Plasmodium falciparum PF3D7_1239200 (AP2 domain transcription factor, putative)

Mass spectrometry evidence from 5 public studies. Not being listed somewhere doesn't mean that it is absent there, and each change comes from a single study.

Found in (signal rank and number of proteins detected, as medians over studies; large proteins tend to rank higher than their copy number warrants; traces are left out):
gametocytes | #540 of 4300 (1 study)
asexual blood stage (Plasmodium falciparum with Homo sapiens) | #2200 of 5900 (1 study)
cultured cells | #1800 of 3500 (1 study)

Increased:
Plasmodium falciparum gametocytes in cultured human red blood cells | GD1 knockout vs wild type, day 3 | 1.9× (n=5)

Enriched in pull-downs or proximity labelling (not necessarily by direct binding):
GFP-trap pull-downs from nuclear extract of mixed-stage asexual Plasmodium falciparum 3D7 parasites | PHD2-GFP pull-down vs control beads | 2× (n=4)
GFP-trap pull-downs from nuclear extract of mixed-stage asexual Plasmodium falciparum 3D7 parasites | BDP1-GFP pull-down vs control beads | 2.2× (n=4)
GFP-trap pull-downs from nuclear extract of mixed-stage asexual Plasmodium falciparum 3D7 parasites | PF3D7_0306100-GFP pull-down vs control beads | 2.9× (n=4)
GFP-trap pull-downs from nuclear extract of mixed-stage asexual Plasmodium falciparum 3D7 parasites | PF3D7_1225200-GFP pull-down vs control beads | 2.6× (n=4)
GFP-trap pull-downs from nuclear extract of mixed-stage asexual Plasmodium falciparum 3D7 parasites | PF3D7_1451200-GFP pull-down vs control beads | 2.7× (n=4)
anti-HA immunoprecipitates from Plasmodium falciparum DiCre clone II3 parasites in human erythrocytes at 16 h post-invasion | PfAP2-P-3HA pull-down vs control pull-down | quantified only in PfAP2-P-3HA IP (n=3)